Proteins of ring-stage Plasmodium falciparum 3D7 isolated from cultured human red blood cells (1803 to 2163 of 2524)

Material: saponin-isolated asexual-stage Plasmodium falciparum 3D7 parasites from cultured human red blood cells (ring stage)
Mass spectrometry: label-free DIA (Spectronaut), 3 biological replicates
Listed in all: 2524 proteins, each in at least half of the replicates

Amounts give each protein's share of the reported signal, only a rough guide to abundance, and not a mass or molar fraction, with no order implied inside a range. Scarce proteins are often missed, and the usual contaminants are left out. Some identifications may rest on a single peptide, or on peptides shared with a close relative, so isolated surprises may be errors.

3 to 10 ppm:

| symbol | protein name | matched species |
| --- | --- | --- |
| ALDOA | Fructose-bisphosphate aldolase A | Homo sapiens |
| ANXA1 | Annexin A1 | Homo sapiens |
| BLMH | Bleomycin hydrolase | Homo sapiens |
| BOLA2 | BolA-like protein 2 | Homo sapiens |
| CALM1/CALM2/CALM3 | Calmodulin-1 | Homo sapiens |
| CCDC180 | Coiled-coil domain-containing protein 180 | Homo sapiens |
| FN1 | Fibronectin | Homo sapiens |
| HNRNPH3 | Heterogeneous nuclear ribonucleoprotein H3 | Homo sapiens |
| HNRNPK | Heterogeneous nuclear ribonucleoprotein K | Homo sapiens |
| IPO5 | Importin-5 | Homo sapiens |
| IPO7 | Importin-7 | Homo sapiens |
| MTAP | S-methyl-5'-thioadenosine phosphorylase | Homo sapiens |
| NPEPPS | Puromycin-sensitive aminopeptidase | Homo sapiens |
| PAFAH1B2 | Platelet-activating factor acetylhydrolase IB subunit alpha2 | Homo sapiens |
| PDIA6 | Protein disulfide-isomerase A6 | Homo sapiens |
| PF3D7_0105300 | cyclase-associated protein | Plasmodium falciparum |
| PF3D7_0105800 | cyclin-dependent kinases regulatory subunit, putative | Plasmodium falciparum |
| PF3D7_0110500 | bromodomain protein, putative | Plasmodium falciparum |
| PF3D7_0111400 | conserved Plasmodium protein, unknown function | Plasmodium falciparum |
| PF3D7_0112200 | multidrug resistance-associated protein 1 | Plasmodium falciparum |
| PF3D7_0113200 | Plasmodium exported protein, unknown function | Plasmodium falciparum |
| PF3D7_0204500 | aspartate transaminase | Plasmodium falciparum |
| PF3D7_0207800 | serine repeat antigen 3 | Plasmodium falciparum |
| PF3D7_0208500 | acyl carrier protein | Plasmodium falciparum |
| PF3D7_0208600 | ribosome-recycling factor | Plasmodium falciparum |
| PF3D7_0210200 | conserved Plasmodium protein, unknown function | Plasmodium falciparum |
| PF3D7_0212200 | ribosomal protein L12, mitochondrial, putative | Plasmodium falciparum |
| PF3D7_0214400 | conserved protein, unknown function | Plasmodium falciparum |
| PF3D7_0215400 | conserved Plasmodium protein, unknown function | Plasmodium falciparum |
| PF3D7_0216600 | MtN3-like protein | Plasmodium falciparum |
| PF3D7_0217600 | conserved Plasmodium protein, unknown function | Plasmodium falciparum |
| PF3D7_0218500 | small nuclear ribonucleoprotein Sm D2, putative | Plasmodium falciparum |
| PF3D7_0220100 | DnaJ protein, putative | Plasmodium falciparum |
| PF3D7_0220800 | cytoadherence linked asexual protein 2 | Plasmodium falciparum |
| PF3D7_0302000 | pre-mRNA-splicing factor PRP46, putative | Plasmodium falciparum |
| PF3D7_0305200 | conserved Plasmodium protein, unknown function | Plasmodium falciparum |
| PF3D7_0308100 | zinc finger protein, putative | Plasmodium falciparum |
| PF3D7_0308600 | pre-mRNA-processing factor 19, putative | Plasmodium falciparum |
| PF3D7_0310900 | conserved Plasmodium protein, unknown function | Plasmodium falciparum |
| PF3D7_0312300 | 26S proteasome regulatory subunit RPN12, putative | Plasmodium falciparum |
| PF3D7_0313000 | conserved Plasmodium protein, unknown function | Plasmodium falciparum |
| PF3D7_0314000 | HSP20-like chaperone, putative | Plasmodium falciparum |
| PF3D7_0316900 | E3 ubiquitin-protein ligase, putative | Plasmodium falciparum |
| PF3D7_0317400 | DNA replication complex GINS protein, putative | Plasmodium falciparum |
| PF3D7_0319400 | kinesin-8, putative | Plasmodium falciparum |
| PF3D7_0323000 | translation machinery-associated protein 7, putative | Plasmodium falciparum |
| PF3D7_0402300 | reticulocyte binding protein homologue 1 | Plasmodium falciparum |
| PF3D7_0403700 | pre-mRNA-splicing factor CLF1, putative | Plasmodium falciparum |
| PF3D7_0405100 | protein transport protein Sec24B, putative | Plasmodium falciparum |
| PF3D7_0408500 | flap endonuclease 1 | Plasmodium falciparum |
| PF3D7_0409300 | methyltransferase, putative | Plasmodium falciparum |
| PF3D7_0409600 | replication protein A1, large subunit | Plasmodium falciparum |
| PF3D7_0410900 | conserved Plasmodium protein, unknown function | Plasmodium falciparum |
| PF3D7_0414000 | structural maintenance of chromosomes protein 3, putative | Plasmodium falciparum |
| PF3D7_0415300 | cdc2-related protein kinase 3 | Plasmodium falciparum |
| PF3D7_0418500 | trafficking protein particle complex subunit 3, putative | Plasmodium falciparum |
| PF3D7_0419500 | conserved Plasmodium membrane protein, unknown function | Plasmodium falciparum |
| PF3D7_0422700 | eukaryotic initiation factor 4A-III, putative | Plasmodium falciparum |
| PF3D7_0500900 | serine/threonine protein kinase, FIKK family | Plasmodium falciparum |
| PF3D7_0504800 | conserved Plasmodium protein, unknown function | Plasmodium falciparum |
| PF3D7_0506800 | transcription factor 25, putative | Plasmodium falciparum |
| PF3D7_0507600 | protein CAF40, putative | Plasmodium falciparum |
| PF3D7_0508700 | pre-mRNA-processing ATP-dependent RNA helicase PRP5, putative | Plasmodium falciparum |
| PF3D7_0512200 | glutathione synthetase | Plasmodium falciparum |
| PF3D7_0512700 | orotate phosphoribosyltransferase | Plasmodium falciparum |
| PF3D7_0515800 | BolA-like protein, putative | Plasmodium falciparum |
| PF3D7_0516400 | phosducin-like protein 1, putative | Plasmodium falciparum |
| PF3D7_0520200 | mediator of RNA polymerase II transcription subunit 17, putative | Plasmodium falciparum |
| PF3D7_0526500 | conserved Plasmodium protein, unknown function | Plasmodium falciparum |
| PF3D7_0526700 | conserved protein, unknown function | Plasmodium falciparum |
| PF3D7_0526800 | conserved Plasmodium protein, unknown function | Plasmodium falciparum |
| PF3D7_0530600 | XAP-5 DNA binding protein, putative | Plasmodium falciparum |
| PF3D7_0601200 | Pfmc-2TM Maurer's cleft two transmembrane protein | Plasmodium falciparum |
| PF3D7_0601600 | tetratricopeptide repeat protein, putative | Plasmodium falciparum |
| PF3D7_0602600 | SAC3 domain-containing protein, putative | Plasmodium falciparum |
| PF3D7_0604100 | AP2 domain transcription factor | Plasmodium falciparum |
| PF3D7_0607600 | spindle assembly abnormal protein 6, putative | Plasmodium falciparum |
| PF3D7_0610200 | RNA-binding protein 25, putative | Plasmodium falciparum |
| PF3D7_0612200 | leucine-rich repeat protein | Plasmodium falciparum |
| PF3D7_0613800 | AP2 domain transcription factor, putative | Plasmodium falciparum |
| PF3D7_0616900 | conserved Plasmodium protein, unknown function | Plasmodium falciparum |
| PF3D7_0619000 | conserved protein, unknown function | Plasmodium falciparum |
| PF3D7_0619500 | acyl-CoA synthetase | Plasmodium falciparum |
| PF3D7_0628100 | HECT-domain (ubiquitin-transferase), putative | Plasmodium falciparum |
| PF3D7_0629400 | polyadenylate-binding protein 3, putative | Plasmodium falciparum |
| PF3D7_0629900 | sec14-like cytosolic factor or phosphatidylinositol/phosphatidylcholine transfer protein, putative | Plasmodium falciparum |
| PF3D7_0630600 | conserved protein, unknown function | Plasmodium falciparum |
| PF3D7_0700800 | Pfmc-2TM Maurer's cleft two transmembrane protein | Plasmodium falciparum |
| PF3D7_0703200 | conserved Plasmodium protein, unknown function | Plasmodium falciparum |
| PF3D7_0703300 | conserved Plasmodium protein, unknown function | Plasmodium falciparum |
| PF3D7_0704400 | phosphoinositide-binding protein, putative | Plasmodium falciparum |
| PF3D7_0705500 | inositol-phosphate phosphatase, putative | Plasmodium falciparum |
| PF3D7_0710200 | conserved Plasmodium protein, unknown function | Plasmodium falciparum |
| PF3D7_0710800 | protein transport protein USE1, putative | Plasmodium falciparum |
| PF3D7_0715500 | ATP synthase subunit epsilon, mitochondrial, putative | Plasmodium falciparum |
| PF3D7_0715600 | GTP-binding translation elongation factor tu family protein, putative | Plasmodium falciparum |
| PF3D7_0715800 | drug/metabolite transporter DMT1, putative | Plasmodium falciparum |
| PF3D7_0716000 | RNA-binding protein, putative | Plasmodium falciparum |
| PF3D7_0717400 | queuine tRNA-ribosyltransferase, putative | Plasmodium falciparum |
| PF3D7_0717600 | conserved Plasmodium protein, unknown function | Plasmodium falciparum |
| PF3D7_0717900 | thioredoxin-like protein | Plasmodium falciparum |
| PF3D7_0719400 | conserved Plasmodium protein, unknown function | Plasmodium falciparum |
| PF3D7_0723600 | proteasome assembly chaperone 4, putative | Plasmodium falciparum |
| PF3D7_0724100 | conserved Plasmodium protein, unknown function | Plasmodium falciparum |
| PF3D7_0726300 | DNA mismatch repair protein PMS1, putative | Plasmodium falciparum |
| PF3D7_0726400 | conserved Plasmodium membrane protein, unknown function | Plasmodium falciparum |
| PF3D7_0727200 | cysteine desulfurase, putative | Plasmodium falciparum |
| PF3D7_0729500 | mRNA (N6-adenosine)-methyltransferase, putative | Plasmodium falciparum |
| PF3D7_0730400 | IMP1-like protein, putative | Plasmodium falciparum |
| PF3D7_0802800 | serine/threonine protein phosphatase 2B catalytic subunit A | Plasmodium falciparum |
| PF3D7_0803400 | DNA repair and recombination protein RAD54, putative | Plasmodium falciparum |
| PF3D7_0803500 | AAA family ATPase, putative | Plasmodium falciparum |
| PF3D7_0803800 | proteasome subunit beta type-4 | Plasmodium falciparum |
| PF3D7_0805700 | serine/threonine protein kinase, FIKK family | Plasmodium falciparum |
| PF3D7_0806300 | ferlin-like protein, putative | Plasmodium falciparum |
| PF3D7_0809900 | JmjC domain-containing protein, putative | Plasmodium falciparum |
| PF3D7_0812700 | U1 small nuclear ribonucleoprotein C, putative | Plasmodium falciparum |
| PF3D7_0813500 | PUB domain-containing protein, putative | Plasmodium falciparum |
| PF3D7_0815400 | ATP synthase-associated protein, putative | Plasmodium falciparum |
| PF3D7_0816200 | vacuolar protein sorting-associated protein 2, putative | Plasmodium falciparum |
| PF3D7_0816400 | EF-hand calcium-binding domain-containing protein, putative | Plasmodium falciparum |
| PF3D7_0818700 | DNA helicase, putative | Plasmodium falciparum |
| PF3D7_0820000 | Snf2-related CBP activator, putative | Plasmodium falciparum |
| PF3D7_0821700 | 60S ribosomal protein L22, putative | Plasmodium falciparum |
| PF3D7_0826300 | SPRY domain, putative | Plasmodium falciparum |
| PF3D7_0827800 | SET domain protein, putative | Plasmodium falciparum |
| PF3D7_0828500 | translation initiation factor eIF-2B subunit alpha, putative | Plasmodium falciparum |
| PF3D7_0830700 | Plasmodium exported protein (hyp9), unknown function | Plasmodium falciparum |
| PF3D7_0901800 | Plasmodium exported protein, unknown function | Plasmodium falciparum |
| PF3D7_0907000 | conserved Plasmodium protein, unknown function | Plasmodium falciparum |
| PF3D7_0907300 | prefoldin-like protein, putative | Plasmodium falciparum |
| PF3D7_0907600 | translation initiation factor SUI1, putative | Plasmodium falciparum |
| PF3D7_0908800 | mitochondrial carrier protein, putative | Plasmodium falciparum |
| PF3D7_0910800 | cytosolic Fe-S cluster assembly factor NBP35, putative | Plasmodium falciparum |
| PF3D7_0910900 | DNA primase large subunit, putative | Plasmodium falciparum |
| PF3D7_0914100 | conserved Plasmodium protein, unknown function | Plasmodium falciparum |
| PF3D7_0914900 | BSD-domain protein, putative | Plasmodium falciparum |
| PF3D7_0918900 | gamma-glutamylcysteine synthetase | Plasmodium falciparum |
| PF3D7_0919700 | pyridoxal phosphate homeostasis protein, putative | Plasmodium falciparum |
| PF3D7_0920100 | chaperone, putative | Plasmodium falciparum |
| PF3D7_0926700 | glutamine-dependent NAD(+) synthetase, putative | Plasmodium falciparum |
| PF3D7_0927600 | RNA-binding protein, putative | Plasmodium falciparum |
| PF3D7_0928200 | conserved Plasmodium protein, unknown function | Plasmodium falciparum |
| PF3D7_0930500 | diacylglycerol kinase, putative | Plasmodium falciparum |
| PF3D7_0930600 | peptidyl-prolyl cis-trans isomerase | Plasmodium falciparum |
| PF3D7_0931800 | proteasome subunit beta type-6, putative | Plasmodium falciparum |
| PF3D7_0932100 | protein MAM3, putative | Plasmodium falciparum |
| PF3D7_0933000 | CSTF domain-containing protein, putative | Plasmodium falciparum |
| PF3D7_0933500 | gamma-tubulin complex component, putative | Plasmodium falciparum |
| PF3D7_0934700 | UBX domain-containing protein, putative | Plasmodium falciparum |
| PF3D7_1001100 | acyl-CoA binding protein, isoform 1, ACBP1 | Plasmodium falciparum |
| PF3D7_1001800 | Plasmodium exported protein (PHISTc), unknown function | Plasmodium falciparum |
| PF3D7_1006900 | PPPDE peptidase, putative | Plasmodium falciparum |
| PF3D7_1007000 | transmembrane protein 147, putative | Plasmodium falciparum |
| PF3D7_1012200 | rhoptry associated adhesin | Plasmodium falciparum |
| PF3D7_1013100 | U3 small nucleolar RNA-associated protein 13, putative | Plasmodium falciparum |
| PF3D7_1017300 | golgi re-assembly stacking protein 1, golgi re-assembly stacking protein 2 | Plasmodium falciparum |
| PF3D7_1021400 | endomembrane protein 70, putative | Plasmodium falciparum |
| PF3D7_1021800 | schizont egress antigen-1 | Plasmodium falciparum |
| PF3D7_1022800 | 4-hydroxy-3-methylbut-2-en-1-yl diphosphate synthase (ferredoxin), putative | Plasmodium falciparum |
| PF3D7_1023200 | orotidine 5'-phosphate decarboxylase | Plasmodium falciparum |
| PF3D7_1025300 | conserved protein, unknown function | Plasmodium falciparum |
| PF3D7_1027100 | U3 small nucleolar ribonucleoprotein protein MPP10, putative | Plasmodium falciparum |
| PF3D7_1029400 | LEM3/CDC50 family protein, putative | Plasmodium falciparum |
| PF3D7_1030600 | tRNA N6-adenosine threonylcarbamoyltransferase | Plasmodium falciparum |
| PF3D7_1031300 | conserved Plasmodium protein, unknown function | Plasmodium falciparum |
| PF3D7_1031600 | conserved Plasmodium protein, unknown function | Plasmodium falciparum |
| PF3D7_1033500 | WD repeat-containing protein 70, putative | Plasmodium falciparum |
| PF3D7_1103800 | CCR4-NOT transcription complex subunit 1, putative | Plasmodium falciparum |
| PF3D7_1105500 | centrin-4 | Plasmodium falciparum |
| PF3D7_1106200 | conserved Plasmodium protein, unknown function | Plasmodium falciparum |
| PF3D7_1106700 | DNA replication ATP-dependent helicase/nuclease DNA2, putative | Plasmodium falciparum |
| PF3D7_1107100 | nucleic acid binding protein, putative | Plasmodium falciparum |
| PF3D7_1107400 | DNA repair protein RAD51 | Plasmodium falciparum |
| PF3D7_1110500 | vacuolar protein sorting-associated protein 35, putative | Plasmodium falciparum |
| PF3D7_1118600 | histone acetyltransferase MYST | Plasmodium falciparum |
| PF3D7_1118700 | myosin light chain B | Plasmodium falciparum |
| PF3D7_1120400 | alpha/beta hydrolase fold domain containing protein, putative | Plasmodium falciparum |
| PF3D7_1122700 | conserved Plasmodium protein, unknown function | Plasmodium falciparum |
| PF3D7_1123400 | translation elongation factor EF-1, subunit alpha, putative | Plasmodium falciparum |
| PF3D7_1126700 | autophagy-related protein 23, putative | Plasmodium falciparum |
| PF3D7_1127800 | TFIIS central domain-containing protein, putative | Plasmodium falciparum |
| PF3D7_1132400 | conserved Plasmodium membrane protein, unknown function | Plasmodium falciparum |
| PF3D7_1133200 | conserved Plasmodium protein, unknown function | Plasmodium falciparum |
| PF3D7_1136200 | conserved Plasmodium protein, unknown function | Plasmodium falciparum |
| PF3D7_1138100 | ubiquitin-related modifier 1, putative | Plasmodium falciparum |
| PF3D7_1138400 | guanylyl cyclase | Plasmodium falciparum |
| PF3D7_1139900 | ER membrane protein complex subunit 8, putative | Plasmodium falciparum |
| PF3D7_1140800 | conserved Plasmodium protein, unknown function | Plasmodium falciparum |
| PF3D7_1141800 | EELM2 domain-containing protein, putative | Plasmodium falciparum |
| PF3D7_1142300 | conserved Plasmodium membrane protein, unknown function | Plasmodium falciparum |
| PF3D7_1143200 | DnaJ protein, putative | Plasmodium falciparum |
| PF3D7_1144500 | SUMO-activating enzyme subunit 1 | Plasmodium falciparum |
| PF3D7_1147300 | conserved Plasmodium protein, unknown function | Plasmodium falciparum |
| PF3D7_1147900 | peroxisome assembly protein 22, putative | Plasmodium falciparum |
| PF3D7_1148000 | serine/threonine protein kinase, putative | Plasmodium falciparum |
| PF3D7_1200700 | acyl-CoA synthetase | Plasmodium falciparum |
| PF3D7_1202100 | SRAP domain-containing protein, putative | Plasmodium falciparum |
| PF3D7_1203400 | major facilitator superfamily domain-containing protein, putative | Plasmodium falciparum |
| PF3D7_1203500 | threonylcarbamoyl-AMP synthase, putative | Plasmodium falciparum |
| PF3D7_1204900 | conserved Plasmodium protein, unknown function | Plasmodium falciparum |
| PF3D7_1205400 | kelch domain-containing protein, putative | Plasmodium falciparum |
| PF3D7_1205500 | zinc finger protein, putative | Plasmodium falciparum |
| PF3D7_1206000 | shewanella-like protein phosphatase 2 | Plasmodium falciparum |
| PF3D7_1207100 | small subunit rRNA processing factor, putative | Plasmodium falciparum |
| PF3D7_1208400 | amino acid transporter, putative | Plasmodium falciparum |
| PF3D7_1209400 | cytosolic iron-sulfur protein assembly protein 1, putative | Plasmodium falciparum |
| PF3D7_1209700 | conserved protein, unknown function | Plasmodium falciparum |
| PF3D7_1209900 | ABC transporter B family member 7, putative | Plasmodium falciparum |
| PF3D7_1210100 | syntaxin, Qa-SNARE family | Plasmodium falciparum |
| PF3D7_1213200 | mediator of RNA polymerase II transcription subunit 18, putative | Plasmodium falciparum |
| PF3D7_1213600 | dynein light chain 1, putative | Plasmodium falciparum |
| PF3D7_1213700 | DNA-directed RNA polymerases I, II, and III subunit RPABC3, putative | Plasmodium falciparum |
| PF3D7_1213800 | proline--tRNA ligase | Plasmodium falciparum |
| PF3D7_1214900 | conserved protein, unknown function | Plasmodium falciparum |
| PF3D7_1217200 | multiple RNA-binding domain-containing protein 1, putative | Plasmodium falciparum |
| PF3D7_1219000 | formin 2 | Plasmodium falciparum |
| PF3D7_1219900 | ribulose-phosphate 3-epimerase, putative | Plasmodium falciparum |
| PF3D7_1222100 | conserved Plasmodium protein, unknown function | Plasmodium falciparum |
| PF3D7_1224500 | histone chaperone ASF1, putative | Plasmodium falciparum |
| PF3D7_1225600 | conserved Plasmodium protein, unknown function | Plasmodium falciparum |
| PF3D7_1227000 | conserved Plasmodium protein, unknown function | Plasmodium falciparum |
| PF3D7_1227100 | DNA helicase 60 | Plasmodium falciparum |
| PF3D7_1227200 | potassium channel K1 | Plasmodium falciparum |
| PF3D7_1228300 | NIMA related kinase 1 | Plasmodium falciparum |
| PF3D7_1228400 | conserved Plasmodium protein, unknown function | Plasmodium falciparum |
| PF3D7_1231400 | amino acid transporter, putative | Plasmodium falciparum |
| PF3D7_1233000 | elongation factor G | Plasmodium falciparum |
| PF3D7_1234100 | bromodomain protein, putative | Plasmodium falciparum |
| PF3D7_1237000 | SUMO-activating enzyme subunit 2 | Plasmodium falciparum |
| PF3D7_1237100 | conserved Plasmodium protein, unknown function | Plasmodium falciparum |
| PF3D7_1237600 | periodic tryptophan protein 1, putative | Plasmodium falciparum |
| PF3D7_1239800 | conserved Plasmodium protein, unknown function | Plasmodium falciparum |
| PF3D7_1241500 | conserved Plasmodium protein, unknown function | Plasmodium falciparum |
| PF3D7_1243000 | syntaxin, Qa-SNARE family | Plasmodium falciparum |
| PF3D7_1244800 | translation machinery-associated protein 46, putative | Plasmodium falciparum |
| PF3D7_1246300 | clathrin adaptor domain-containing protein, putative | Plasmodium falciparum |
| PF3D7_1248200 | pre-mRNA-splicing factor RBM22, putative | Plasmodium falciparum |
| PF3D7_1249300 | protein phosphatase PPM4, putative | Plasmodium falciparum |
| PF3D7_1249800 | THO complex subunit 2, putative | Plasmodium falciparum |
| PF3D7_1250200 | CSC1-like protein, putative | Plasmodium falciparum |
| PF3D7_1253400 | acyl-CoA synthetase | Plasmodium falciparum |
| PF3D7_1303000 | ATP synthase-associated protein, putative | Plasmodium falciparum |
| PF3D7_1304300 | conserved Plasmodium protein, unknown function | Plasmodium falciparum |
| PF3D7_1306800 | RED-like protein, putative | Plasmodium falciparum |
| PF3D7_1307000 | exosome complex component RRP40, putative | Plasmodium falciparum |
| PF3D7_1313000 | ubiquitin-like protein nedd8 homologue, putative | Plasmodium falciparum |
| PF3D7_1313900 | ankyrin-repeat protein, putative | Plasmodium falciparum |
| PF3D7_1315400 | zinc finger (CCCH type) protein, putative | Plasmodium falciparum |
| PF3D7_1315500 | conserved protein, unknown function | Plasmodium falciparum |
| PF3D7_1317000 | U4/U6.U5 tri-snRNP-associated protein 2, putative | Plasmodium falciparum |
| PF3D7_1317600 | conserved Plasmodium protein, unknown function | Plasmodium falciparum |
| PF3D7_1320700 | conserved Plasmodium protein, unknown function | Plasmodium falciparum |
| PF3D7_1322200 | conserved Plasmodium protein, unknown function | Plasmodium falciparum |
| PF3D7_1326800 | syntaxin, Qa-SNARE family | Plasmodium falciparum |
| PF3D7_1327300 | conserved Plasmodium protein, unknown function | Plasmodium falciparum |
| PF3D7_1334200 | chaperone binding protein, putative | Plasmodium falciparum |
| PF3D7_1335000 | MSP7-like protein | Plasmodium falciparum |
| PF3D7_1337200 | 1-deoxy-D-xylulose 5-phosphate synthase | Plasmodium falciparum |
| PF3D7_1338700 | conserved protein, unknown function | Plasmodium falciparum |
| PF3D7_1339700 | conserved Plasmodium protein, unknown function | Plasmodium falciparum |
| PF3D7_1340300 | nucleolar complex protein 2, putative | Plasmodium falciparum |
| PF3D7_1342800 | phosphoenolpyruvate carboxykinase | Plasmodium falciparum |
| PF3D7_1343300 | CDT1-like protein, putative | Plasmodium falciparum |
| PF3D7_1344700 | conserved Plasmodium protein, unknown function | Plasmodium falciparum |
| PF3D7_1345800 | conserved Plasmodium protein, unknown function | Plasmodium falciparum |
| PF3D7_1346200 | nuclear import protein MOG1, putative | Plasmodium falciparum |
| PF3D7_1346600 | conserved protein, unknown function | Plasmodium falciparum |
| PF3D7_1350500 | conserved Plasmodium protein, unknown function | Plasmodium falciparum |
| PF3D7_1351100 | conserved protein, unknown function | Plasmodium falciparum |
| PF3D7_1353000 | tryptophan-rich protein, pseudogene | Plasmodium falciparum |
| PF3D7_1354200 | phosphoinositide phosphatase SAC1 | Plasmodium falciparum |
| PF3D7_1354600 | 60S ribosomal protein L7-2, putative | Plasmodium falciparum |
| PF3D7_1355700 | NLI interacting factor-like phosphatase, putative | Plasmodium falciparum |
| PF3D7_1356800 | serine/threonine protein kinase, putative | Plasmodium falciparum |
| PF3D7_1358000 | patatin-like phospholipase, putative | Plasmodium falciparum |
| PF3D7_1358900 | GTP-binding protein, putative | Plasmodium falciparum |
| PF3D7_1359000 | conserved Plasmodium protein, unknown function | Plasmodium falciparum |
| PF3D7_1359300 | exosome complex exonuclease RRP44 | Plasmodium falciparum |
| PF3D7_1360400 | conserved Plasmodium protein, unknown function | Plasmodium falciparum |
| PF3D7_1361200 | conserved Plasmodium protein, unknown function | Plasmodium falciparum |
| PF3D7_1365500 | aminomethyltransferase, mitochondrial, putative | Plasmodium falciparum |
| PF3D7_1366000 | conserved Plasmodium protein, unknown function | Plasmodium falciparum |
| PF3D7_1367000 | suppressor of kinetochore protein 1, putative | Plasmodium falciparum |
| PF3D7_1367100 | U1 small nuclear ribonucleoprotein 70 kDa homolog, putative | Plasmodium falciparum |
| PF3D7_1368400 | ribosomal protein L1, putative | Plasmodium falciparum |
| PF3D7_1368900 | conserved protein, unknown function | Plasmodium falciparum |
| PF3D7_1403100 | condensin complex subunit 1, putative | Plasmodium falciparum |
| PF3D7_1405900 | RNA-binding protein, putative | Plasmodium falciparum |
| PF3D7_1406300 | glycerophosphodiester phosphodiesterase | Plasmodium falciparum |
| PF3D7_1406600 | ATP-dependent Clp protease regulatory subunit ClpC | Plasmodium falciparum |
| PF3D7_1407200 | conserved Plasmodium protein, unknown function | Plasmodium falciparum |
| PF3D7_1407500 | multifunctional methyltransferase subunit TRM112, putative | Plasmodium falciparum |
| PF3D7_1408400 | FANCJ-like helicase, putative | Plasmodium falciparum |
| PF3D7_1409300 | DNA damage-inducible protein 1, putative | Plasmodium falciparum |
| PF3D7_1410000 | ER membrane protein complex subunit 2, putative | Plasmodium falciparum |
| PF3D7_1410200 | CTP synthase | Plasmodium falciparum |
| PF3D7_1410900 | ribosome maturation protein SBDS, putative | Plasmodium falciparum |
| PF3D7_1412100 | mini-chromosome maintenance complex-binding protein, putative | Plasmodium falciparum |
| PF3D7_1412600 | deoxyhypusine synthase | Plasmodium falciparum |
| PF3D7_1415300 | RNA-binding protein Nova-1, putative | Plasmodium falciparum |
| PF3D7_1419000 | conserved Plasmodium protein, unknown function | Plasmodium falciparum |
| PF3D7_1419800 | glutathione reductase | Plasmodium falciparum |
| PF3D7_1420400 | glycine--tRNA ligase | Plasmodium falciparum |
| PF3D7_1421000 | DIX domain-containing protein, putative | Plasmodium falciparum |
| PF3D7_1421500 | mitochondrial import inner membrane translocase subunit TIM8, putative | Plasmodium falciparum |
| PF3D7_1422700 | conserved Plasmodium protein, unknown function | Plasmodium falciparum |
| PF3D7_1423800 | vacuolar protein sorting-associated protein 3, putative | Plasmodium falciparum |
| PF3D7_1425900 | conserved Plasmodium protein, unknown function | Plasmodium falciparum |
| PF3D7_1426700 | phosphoenolpyruvate carboxylase | Plasmodium falciparum |
| PF3D7_1427300 | conserved Plasmodium protein, unknown function | Plasmodium falciparum |
| PF3D7_1427600 | CorA-like Mg2+ transporter protein, putative | Plasmodium falciparum |
| PF3D7_1430700 | NADP-specific glutamate dehydrogenase | Plasmodium falciparum |
| PF3D7_1431400 | surface-related antigen SRA | Plasmodium falciparum |
| PF3D7_1434500 | dynein-related AAA-type ATPase, putative | Plasmodium falciparum |
| PF3D7_1434700 | mitochondrial import inner membrane translocase subunit TIM17, putative | Plasmodium falciparum |
| PF3D7_1435700 | ataxin-2 like protein, putative | Plasmodium falciparum |
| PF3D7_1436200 | conserved Plasmodium protein, unknown function | Plasmodium falciparum |
| PF3D7_1437500 | conserved Plasmodium membrane protein, unknown function | Plasmodium falciparum |
| PF3D7_1438400 | metacaspase-2 | Plasmodium falciparum |
| PF3D7_1438700 | DNA primase small subunit | Plasmodium falciparum |
| PF3D7_1439600 | cytochrome c oxidase subunit ApiCOX26, putative | Plasmodium falciparum |
| PF3D7_1440100 | conserved Plasmodium protein, unknown function | Plasmodium falciparum |
| PF3D7_1440700 | AP-3 complex subunit mu, putative | Plasmodium falciparum |
| PF3D7_1441100 | conserved Plasmodium protein, unknown function | Plasmodium falciparum |
| PF3D7_1446700 | conserved Plasmodium protein, unknown function | Plasmodium falciparum |
| PF3D7_1448900 | conserved protein, unknown function | Plasmodium falciparum |
| PF3D7_1450700 | conserved Plasmodium protein, unknown function | Plasmodium falciparum |
| PF3D7_1451700 | calcineurin subunit B | Plasmodium falciparum |
| PF3D7_1452200 | aminomethyltransferase, putative | Plasmodium falciparum |
| PF3D7_1452700 | U1 snRNP-associated protein, putative | Plasmodium falciparum |
| PF3D7_1455700 | conserved Plasmodium protein, unknown function | Plasmodium falciparum |
| PF3D7_1456500 | conserved Plasmodium protein, unknown function | Plasmodium falciparum |
| PF3D7_1457300 | MA3 domain-containing protein, putative | Plasmodium falciparum |
| PF3D7_1458400 | aminodeoxychorismate lyase | Plasmodium falciparum |
| PF3D7_1461900 | valine--tRNA ligase, putative | Plasmodium falciparum |
| PF3D7_1463300 | DNA polymerase alpha subunit B, putative | Plasmodium falciparum |
| PF3D7_1463500 | fam-a protein | Plasmodium falciparum |
| PF3D7_1467600 | conserved Plasmodium protein, unknown function | Plasmodium falciparum |
| PF3D7_1468400 | zinc finger protein, putative | Plasmodium falciparum |
| PF3D7_1468900 | zinc finger protein, putative | Plasmodium falciparum |
| PF3D7_1469200 | shewanella-like protein phosphatase 1, putative | Plasmodium falciparum |
| PF3D7_1470700 | conserved Plasmodium protein, unknown function | Plasmodium falciparum |
| PF3D7_1472100 | protein transport protein YIP1, putative | Plasmodium falciparum |
| PHF5A | PHD finger-like domain-containing protein 5A | Homo sapiens |
| PNP | Purine nucleoside phosphorylase | Homo sapiens |
| PSMA7 | Proteasome subunit alpha type-7 | Homo sapiens |
| PSMD1 | 26S proteasome non-ATPase regulatory subunit 1 | Homo sapiens |
| RAB14 | Ras-related protein Rab-14 | Homo sapiens |
| RAB2A | Ras-related protein Rab-2A | Homo sapiens |
| RAB39A | Ras-related protein Rab-39A | Homo sapiens |
| REEP5 | Receptor expression-enhancing protein 5 | Homo sapiens |
| RPL10/RPL10L | Large ribosomal subunit protein uL16 | Homo sapiens |
| RTN3 | Reticulon-3 | Homo sapiens |
| SELENOO | Protein adenylyltransferase SelO, mitochondrial | Homo sapiens |
| SH3BGRL | Adapter SH3BGRL | Homo sapiens |
| STXBP3 | Syntaxin-binding protein 3 | Homo sapiens |
| TMED10 | Transmembrane emp24 domain-containing protein 10 | Homo sapiens |
| UBE2N | Ubiquitin-conjugating enzyme E2 N | Homo sapiens |
| USP9X | Ubiquitin carboxyl-terminal hydrolase 9X | Homo sapiens |
| VAPB | Vesicle-associated membrane protein-associated protein B/C | Homo sapiens |